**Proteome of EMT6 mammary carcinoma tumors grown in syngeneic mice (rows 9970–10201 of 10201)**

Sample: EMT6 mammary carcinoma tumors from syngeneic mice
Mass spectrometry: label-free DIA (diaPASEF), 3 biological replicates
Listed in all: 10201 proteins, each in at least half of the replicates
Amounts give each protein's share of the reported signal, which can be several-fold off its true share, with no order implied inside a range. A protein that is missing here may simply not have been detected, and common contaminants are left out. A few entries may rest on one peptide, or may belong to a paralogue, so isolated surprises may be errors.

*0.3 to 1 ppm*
gene	protein
Abhd14a	Protein ABHD14A
Acss3	Acyl-CoA synthetase short-chain family member 3, mitochondrial
Angpt4	Angiopoietin-4
Apobec2	C->U-editing enzyme APOBEC-2
Arhgap11a	Rho GTPase-activating protein 11A
Arhgef39	Rho guanine nucleotide exchange factor 39
Armcx1	Armadillo repeat-containing X-linked protein 1
Ash1l	Histone-lysine N-methyltransferase ASH1L
Atg9b	Autophagy-related protein 9B
Atxn7	Ataxin-7
Bcl11a	BCL11 transcription factor A
Bcorl1	BCL-6 corepressor-like protein 1
Bdp1	Transcription factor TFIIIB component B'' homolog
Bmp4	Bone morphogenetic protein 4
Boc	Brother of CDO
Btc	Probetacellulin
Casp8ap2	CASP8-associated protein 2
Ccdc136	Coiled-coil domain-containing protein 136
Ccnf	Cyclin-F
Cd19	B-lymphocyte antigen CD19
Cdc14a	Dual specificity protein phosphatase CDC14A
Cemip	Cell migration-inducing and hyaluronan-binding protein
Clcn2	Chloride channel protein 2
Clec2f	C-type lectin domain family 2 member F
Cnksr3	Connector enhancer of kinase suppressor of ras 3
Coq10b	Coenzyme Q-binding protein COQ10 homolog B, mitochondrial
Cry2	Cryptochrome-2
Crym	Ketimine reductase mu-crystallin
Cst7	Cystatin-F
Ctnna3	Catenin alpha-3
Ctsf	Cathepsin F
Dcaf17	DDB1- and CUL4-associated factor 17
Dedd	Death effector domain-containing protein
Esm1	Endothelial cell-specific molecule 1
Espn	Espin
Esr1	Estrogen receptor
Eva1c	Protein eva-1 homolog C
Fbxl12	F-box/LRR-repeat protein 12
Fhod3	FH1/FH2 domain-containing protein 3
Flywch2	FLYWCH family member 2
Fut4	Alpha-(1,3)-fucosyltransferase 4
Fuz	Protein fuzzy homolog
H2bc14/H2bc18	Histone H2B type 1-M
Hacd1	Very-long-chain (3R)-3-hydroxyacyl-CoA dehydratase 1
Hamp	Hepcidin
Higd2a	HIG1 domain family member 2A
Igh-VJ558	Ig heavy chain V region 108A
Il1rl2	Interleukin-1 receptor-like 2
Katnip	Katanin-interacting protein
Kcnt1	Potassium channel subfamily T member 1
Kctd21	BTB/POZ domain-containing protein KCTD21
Kdr	Vascular endothelial growth factor receptor 2
Kmt2c	Histone-lysine N-methyltransferase 2C
Lcorl	Ligand-dependent nuclear receptor corepressor-like protein
Lmod1	Leiomodin-1
Lrp12	Low-density lipoprotein receptor-related protein 12
Lsr	Lipolysis-stimulated lipoprotein receptor
Mdm1	Nuclear protein MDM1
Mief2	Mitochondrial dynamics protein MID49
Myoz1	Myozenin-1
N4bp2l2	NEDD4-binding protein 2-like 2
Napepld	N-acyl-phosphatidylethanolamine-hydrolyzing phospholipase D
Neurl2	Neuralized-like protein 2
Notch4	Neurogenic locus notch homolog protein 4
Notum	Palmitoleoyl-protein carboxylesterase NOTUM
Nrif1	Neurotrophin receptor-interacting factor 1
Ntn4	Netrin-4
Nuak1	NUAK family SNF1-like kinase 1
Nupr1	Nuclear protein 1
Otud1	OTU domain-containing protein 1
P01851	T-cell receptor beta-2 chain C region
Pclaf	PCNA-associated factor
Pcnx1	Pecanex-like protein 1
Pde11a	Dual 3',5'-cyclic-AMP and -GMP phosphodiesterase 11A
Pde1b	Dual specificity calcium/calmodulin-dependent 3',5'-cyclic nucleotide phosphodiesterase 1B
Pdss1	All trans-polyprenyl-diphosphate synthase PDSS1
Plcl1	Inactive phospholipase C-like protein 1
Pnma5	Paraneoplastic antigen-like protein 5
Ppp1r15b	Protein phosphatase 1 regulatory subunit 15B
Pskh1	Serine/threonine-protein kinase H1
Ptpn22	Tyrosine-protein phosphatase non-receptor type 22
Pyurf	Protein preY, mitochondrial
Q8K2W9	Uncharacterized protein C14orf93 homolog
Q91Z58	Uncharacterized protein C6orf132 homolog
Rad54b	DNA repair and recombination protein RAD54B
Rnf169	E3 ubiquitin-protein ligase RNF169
Rnf217	E3 ubiquitin-protein ligase RNF217
Sema3e	Semaphorin-3E
Serpina3c	Serine protease inhibitor A3C
Sfrp2	Secreted frizzled-related protein 2
Shf	SH2 domain-containing adapter protein F
Shq1	Protein SHQ1 homolog
Shroom1	Protein Shroom1
Slc27a6	Long-chain fatty acid transport protein 6
Slc39a8	Metal cation symporter ZIP8
Slc67a1	Solute carrier family 22 member 18
Smim11	Small integral membrane protein 11
Snrnp35	U11/U12 small nuclear ribonucleoprotein 35 kDa protein
Spag1	Sperm-associated antigen 1
Stil	SCL-interrupting locus protein homolog
Styx	Serine/threonine/tyrosine-interacting protein
Taf1c	TATA box-binding protein-associated factor RNA polymerase I subunit C
Tasor2	Protein TASOR 2
Tbccd1	TBCC domain-containing protein 1
Tet3	Methylcytosine dioxygenase TET3
Tmem134	Transmembrane protein 134
Tnrc6c	Trinucleotide repeat-containing gene 6C protein
Tube1	Tubulin epsilon chain
Tyrobp	TYRO protein tyrosine kinase-binding protein
Ucp2	Dicarboxylate carrier UCP2
Wdr83os	PAT complex subunit Asterix
Yju2b	Probable splicing factor YJU2B
Zap70	Tyrosine-protein kinase ZAP-70
Zbtb3	Zinc finger and BTB domain-containing protein 3
Zbtb9	Zinc finger and BTB domain-containing protein 9
Zc3h6	Zinc finger CCCH domain-containing protein 6
Znf146	Zinc finger protein OZF
Znf235	Zinc finger protein 235
Znf32	Zinc finger protein 32
Znf526	Zinc finger protein 526

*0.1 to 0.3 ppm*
gene	protein name
Abca13	ATP-binding cassette sub-family A member 13
Abtb1	Ankyrin repeat and BTB/POZ domain-containing protein 1
Ankrd33b	Ankyrin repeat domain-containing protein 33B
Ankrd9	Ankyrin repeat domain-containing protein 9
Arap2	Arf-GAP with Rho-GAP domain, ANK repeat and PH domain-containing protein 2
Bank1	B-cell scaffold protein with ankyrin repeats
Bmp10	Bone morphogenetic protein 10
Bmper	BMP-binding endothelial regulator protein
Cc2d2a	Coiled-coil and C2 domain-containing protein 2A
Ccdc39	Coiled-coil domain-containing protein 39
Cep83	Centrosomal protein of 83 kDa
Cep95	Centrosomal protein of 95 kDa
Cflar	CASP8 and FADD-like apoptosis regulator
Chrd	Chordin
Cmc4	Cx9C motif-containing protein 4
Comp	Cartilage oligomeric matrix protein
Cpeb2	Cytoplasmic polyadenylation element-binding protein 2
Cysrt1	Cysteine-rich tail protein 1
Disp2	Protein dispatched homolog 2
Faap20	Fanconi anemia core complex-associated protein 20
Faap24	Fanconi anemia core complex-associated protein 24
Fam53b	Protein FAM53B
Fat4	Protocadherin Fat 4
Fbln7	Fibulin-7
Foxa2	Hepatocyte nuclear factor 3-beta
Gata2	Endothelial transcription factor GATA-2
Gata6	Transcription factor GATA-6
Gdf2	Growth/differentiation factor 2
Gm14137	Uncharacterized protein C15orf62 homolog, mitochondrial
Gpatch2	G patch domain-containing protein 2
Gpc3	Glypican-3
Hamp2	Hepcidin-2
Hlx	H2.0-like homeobox protein
Hoxc10	Homeobox protein Hox-C10
Hus1b	Checkpoint protein HUS1B
Kiaa0232	Uncharacterized protein KIAA0232
Kmt5b	Histone-lysine N-methyltransferase KMT5B
Lcor	Ligand-dependent corepressor
Leng9	Leukocyte receptor cluster member 9
Lepr	Leptin receptor
Mapk6	Mitogen-activated protein kinase 6
Mcm9	DNA helicase MCM9
Mefv	Pyrin
Mknk2	MAP kinase-interacting serine/threonine-protein kinase 2
Mt3	Metallothionein-3
Myo15a	Unconventional myosin-XV
Naa60	N-alpha-acetyltransferase 60
Nek8	Serine/threonine-protein kinase Nek8
Nrif2	Neurotrophin receptor-interacting factor 2
Nrip1	Nuclear receptor-interacting protein 1
Obscn	Obscurin
Ogfrl1	Opioid growth factor receptor-like protein 1
P0C913	Overexpressed in colon carcinoma 1 protein homolog
Pax5	Paired box protein Pax-5
Pcsk5	Proprotein convertase subtilisin/kexin type 5
Pheta2	Sesquipedalian-2
Pigr	Polymeric immunoglobulin receptor
Ppp1r16a	Protein phosphatase 1 regulatory subunit 16A
Ppp1r3f	Protein phosphatase 1 regulatory subunit 3F
Prex2	Phosphatidylinositol 3,4,5-trisphosphate-dependent Rac exchanger 2 protein
Prg3	Proteoglycan 3
Q9D8L0	Uncharacterized protein C11orf52 homolog
Rab11fip3	Rab11 family-interacting protein 3
Rab36	Ras-related protein Rab-36
Rbak	RB-associated KRAB zinc finger protein
Rsc1a1	Regulatory solute carrier protein family 1 member 1
Slc50a1	Sugar transporter SWEET1
Snapc2	snRNA-activating protein complex subunit 2
Sox4/Sox11	Transcription factor SOX-4
Spred3	Sprouty-related, EVH1 domain-containing protein 3
Stk32c	Serine/threonine-protein kinase 32C
Syce2	Synaptonemal complex central element protein 2
Tbx2	T-box transcription factor TBX2
Tef	Thyrotroph embryonic factor
Tet2	Methylcytosine dioxygenase TET2
Tmem51	Transmembrane protein 51
Tp63	Tumor protein 63
Trim66	Tripartite motif-containing protein 66
Tspan1	Tetraspanin-1
Ttll5	Tubulin polyglutamylase TTLL5
Vmn2r26	Vomeronasal type-2 receptor 26
Zbtb17	Zinc finger and BTB domain-containing protein 17
Zdhhc9	Palmitoyltransferase ZDHHC9
Zfp1	Zinc finger protein 1
Znf354b	Zinc finger protein 354B
Znf445	Zinc finger protein 445
Znf653	Zinc finger protein 653
Znf664	Zinc finger protein 664

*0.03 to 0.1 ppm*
gene	name
Abca12	Glucosylceramide transporter ABCA12
Akr1d1	Aldo-keto reductase family 1 member D1
Ar	Androgen receptor
Cckar	Cholecystokinin receptor type A
Endou	Uridylate-specific endoribonuclease
Kcnu1	Potassium channel subfamily U member 1
Mctp2	Multiple C2 and transmembrane domain-containing protein 2
Nell2	Protein kinase C-binding protein NELL2
Nwd1	NACHT domain- and WD repeat-containing protein 1
ODAD3	Outer dynein arm-docking complex subunit 3
Olfm1	Noelin
Or5j3	Olfactory receptor 5J3
Pappa	Pappalysin-1
Slc1a2	Excitatory amino acid transporter 2
Stk33	Serine/threonine-protein kinase 33
Tdrd12	Putative ATP-dependent RNA helicase TDRD12
Tekt2	Tektin-2
Xk	Endoplasmic reticulum membrane adapter protein XK
Znf271	Zinc finger protein 271
Znf423	Zinc finger protein 423

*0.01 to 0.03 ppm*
gene	protein name
Csdc2	Cold shock domain-containing protein C2
Ctnnd2	Catenin delta-2
Efna3	Ephrin-A3
Guca1b	Guanylyl cyclase-activating protein 2